LOC100273379 – Reactive Intermediate Deaminase A chloroplastic in Zea mays [B4FQQ1]

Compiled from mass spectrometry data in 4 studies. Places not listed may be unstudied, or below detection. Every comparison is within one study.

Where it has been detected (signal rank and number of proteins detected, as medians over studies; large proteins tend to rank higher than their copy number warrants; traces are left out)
leaf (Zea mays with Bipolaris maydis)	no. 96 of 680 (1 study)
leaf	no. 1100 of 1600 (2 studies, 990 to 1100)
root	no. 2500 of 5200 (1 study)

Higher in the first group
PEG osmotic stress vs control in tolerant line [leaves of popcorn maize seedlings of the osmotic-tolerant inbred line 1824-2]: 5.4× (n=3)
PEG osmotic stress vs control in sensitive line [leaves of popcorn maize seedlings of the osmotic-sensitive inbred line 1877-3]: 1.8× (n=3)